Transcriptional enhancer factor TEF-1 (Tead1), Mus musculus [P30051]

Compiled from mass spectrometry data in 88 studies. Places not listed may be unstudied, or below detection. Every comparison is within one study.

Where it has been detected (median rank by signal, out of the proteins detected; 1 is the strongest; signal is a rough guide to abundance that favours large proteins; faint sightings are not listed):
  tenocytes | rank 1600 of 6200 (1 study)
  lung fibroblasts | rank 2100 of 7100 (1 study)
  muscle stem cells | rank 2300 of 5900 (2 studies, 1600 to 3000)
  LLC cells | rank 2300 of 5500 (1 study)
  primary myoblasts | rank 2400 of 6000 (1 study)
  neuroblastoma tumor | rank 3000 of 8200 (2 studies, 2700 to 3200)
  CGR8 cells | rank 2600 of 6000 (1 study)
  GT1-7 cells | rank 2200 of 4200 (1 study)
  neural progenitor cells | rank 2400 of 4600 (2 studies, 1500 to 3200)
  MEF cells | rank 2500 of 5100 (1 study)
  nucleus pulposus | rank 2300 of 4300 (1 study)
  testis | rank 3600 of 9600 (2 studies, 1800 to 5400)
  thoracic aorta | rank 3400 of 7900 (1 study)
  NIH-3T3 cells | rank 2900 of 5700 (3 studies, 2100 to 3000)
  small cell lung cancer cells | rank 3000 of 5700 (1 study)
  pluripotent stem cells | rank 3300 of 7000 (1 study)
  anterior presomitic mesoderm | rank 3500 of 7500 (1 study)
  somites | rank 3500 of 7500 (1 study)
  retinal progenitor cells | rank 2800 of 4700 (1 study)
  embryonic fibroblasts | rank 3400 of 6700 (11 studies, middle half 2900 to 3600)
  ovary | rank 3400 of 6900 (2 studies, 3100 to 3800)
  posterior presomitic mesoderm | rank 3600 of 7400 (1 study)
  skin fibroblasts | rank 3100 of 5400 (1 study)
  mIMCD-3 cells | rank 2900 of 4700 (1 study)
  embryonic stem cells | rank 3600 of 7000 (8 studies, middle half 2900 to 4300)
  astrocytes | rank 3600 of 6100 (1 study)
  pancreatic cancer cells | rank 4000 of 7100 (1 study)
  lung | rank 4500 of 9100 (3 studies, 3500 to 4900)
  kidney | rank 4300 of 7900 (2 studies, 3100 to 5600)
  cortical astrocytes | rank 3900 of 6500 (1 study)
  pancreatic epithelial cells | rank 3600 of 5400 (1 study)
  pancreatic cancer organoids | rank 3500 of 5100 (1 study)
  CD8+ T cells | rank 4300 of 7700 (1 study)
  NSC-34 cells | rank 4000 of 6300 (1 study)
  hepatoma cells | rank 4700 of 8600 (1 study)
  Hepa 1-6 cells | rank 4500 of 7800 (1 study)
  B16 cells | rank 3800 of 5600 (1 study)
  fibroblasts | rank 4700 of 7900 (1 study)
  cardiac outflow tract | rank 4200 of 6200 (1 study)
  C2C12 cells | rank 4600 of 7200 (1 study)
  pancreas | rank 5000 of 7900 (1 study)
  glomeruli | rank 5900 of 9700 (1 study)
  forebrain | rank 5200 of 7600 (1 study)
  colon | rank 6000 of 8800 (1 study)
  liver | rank 7400 of 11000 (1 study)

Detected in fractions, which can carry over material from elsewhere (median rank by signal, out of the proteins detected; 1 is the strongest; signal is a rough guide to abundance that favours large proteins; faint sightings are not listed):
  embryonic fibroblasts, chromatin gradient fraction 4 | rank 490 of 1900 (1 study)
  embryonic stem cells, chromatin | rank 1400 of 7900 (1 study)
  embryonic stem cells, nucleus | rank 1800 of 6700 (1 study)
  C2C12 cells, nucleus | rank 1700 of 5800 (1 study)

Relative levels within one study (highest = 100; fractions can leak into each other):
  blastocyst 100, morula 56, 8-cell embryo 38
  fractions of neural stem cells: nucleus 100, whole 29, cytosol 7

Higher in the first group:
  mouse oocytes and preimplantation embryos | 8-cell embryo vs 4-cell embryo | quantified only in 8-cell (n=3)
  chromatin purified by SPACE from 46C mouse embryonic stem cells | 2i + LIF medium vs serum + LIF medium | 2.2x (n=2)
  mouse kidney medullary (KM) cells | ethanol vs untreated, in wild-type cells | quantified only in WT EtOH (n=3)
  mouse embryonic fibroblast (MEF) cells | osmotic stress (sucrose 450 mosm/L, 24 h) vs control medium, both Bpgm knockdown | 1.7x (n=5)
  pancreas of mice | cerulein-induced acute pancreatitis vs sham | 1.7x (n=6)
  sciatic nerve of 4-week-old female mice | spared nerve injury vs sham surgery, 14 days after | 2.3x (n=5)
  sorted male germ cells from mouse testis | early pachytene vs zygotene spermatocytes | 3x (n=3)

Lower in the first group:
  mouse embryonic fibroblasts and early iPSC colonies during reprogramming with Yamanaka factors | day 3 vs day 0 of reprogramming, wild-type | 2.8x (n=3)
  immortalized mouse embryonic fibroblasts | Clpp knockout vs control, both with non-targeting siRNA | quantified only in control (n=3)
  immortalized mouse embryonic fibroblasts | Clpp knockout plus Lonp1 knockdown vs control | quantified only in control (n=3)
  mouse embryonic stem cells (E14TG2a) differentiated towards epiblast-like cells | 24 h of epiblast-like cell induction vs untreated | 2.4x (n=4)
  mouse embryonic stem cells (E14TG2a) differentiated towards epiblast-like cells | 48 h of epiblast-like cell induction vs untreated | 4.7x (n=4)
  mouse embryonic stem cells (E14TG2a) differentiated towards epiblast-like cells | 72 h of epiblast-like cell induction vs untreated | 2.1x (n=4)
  epiblast-like cells differentiated for 48 h from mouse J1 embryonic stem cells vs naive mouse J1 embryonic stem cells cultured in 2i/LIF | epiblast-like cells (48 h differentiation) vs naive embryonic stem cells, both wild type | 3.9x (n=3)
  mouse embryonic stem cell-derived gastruloids | 48 h vs 0 h | 2.7x (n=3)
  mouse embryonic stem cell-derived gastruloids | 72 h vs 0 h | 1.5x (n=3)
  kidney of C57BL/6J mice | 4 weeks vs 1 week of age | 1.9x (n=10)
  back skin of adult mice | imiquimod with vehicle gel vs vehicle gel only | 1.6x (n=6)
  subcutaneous white adipose tissue of male C57BL/6J mice | cold (5 °C) vs thermoneutral (30 °C), 3 weeks | 1.7x (n=5)

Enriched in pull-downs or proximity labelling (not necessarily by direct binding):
  anti-FLAG pull-downs from proliferating mouse C2C12 myoblasts transduced with retrovirus | VGLL3-Flag pull-down vs empty vector control, proliferating myoblasts | quantified only in Myoblast VGLL3 (n=3)
  anti-FLAG pull-downs from mouse C2C12 myotubes differentiated for 72 h and transduced with retrovirus | VGLL3-Flag pull-down vs empty vector control, differentiated myotubes | 220x (n=3)
  streptavidin pull-downs from mouse cells expressing ectromelia virus C15 protein constructs | C15-TurboID proximity labeling vs 802-TurboID control | 2.6x (n=5)
  anti-GFP pull-downs from nuclear extracts of mouse E14 embryonic stem cells | Mta2-GFP pull-down vs untagged control pull-down, both after Mbd3 deletion | quantified only in Mta2 bait Mbd3 deleted (n=3, technical repeats)
  streptavidin pull-downs of nuclear lysates from mouse embryonic stem cells expressing BASU-tagged constructs | MBD1 MBD reader-BASU pull-down vs nuclear BASU alone | quantified only in MBD1 WT reader (n=4)
  control-antibody and anti-ESRRB chromatin immunoprecipitates from crosslinked mouse E14 embryonic stem cells | anti-ESRRB IP vs control antibody IP, asynchronous cells | quantified only in Asyn ESRRB IP (n=3)
  anti-KLF5 and control IgG immunoprecipitations from mouse E14 embryonic stem cells | KLF5 antibody pull-down vs IgG control | quantified only in ESC KLF5 (n=3)
  anti-FLAG pull-downs from conditionally immortalized mouse podocytes (hsMPs) expressing 3XFLAG-tagged protein | 3XFLAG-YAP pull-down vs 3XFLAG-Ruby pull-down | quantified only in YAP bait (n=5)
  anti-FLAG pull-downs from conditionally immortalized mouse podocytes (hsMPs) expressing 3XFLAG-tagged protein | 3XFLAG-TAZ pull-down vs 3XFLAG-Ruby pull-down | quantified only in TAZ bait (n=5)

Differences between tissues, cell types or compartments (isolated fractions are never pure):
  Mus musculus | kidney vs brain | 2.7x higher (n=2)
  mouse neural stem cells | nucleus vs whole cell input | 3.5x higher (n=4)
  mouse neural stem cells | nucleus vs cytosol | 14x higher (n=4)